1-Aminopropan-2-ol

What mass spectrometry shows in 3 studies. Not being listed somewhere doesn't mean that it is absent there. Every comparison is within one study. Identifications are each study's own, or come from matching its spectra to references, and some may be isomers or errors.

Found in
* liver (Homo sapiens)  1 study
* esophagus (Homo sapiens)  1 study
* cerebral cortex (Rattus norvegicus)  1 study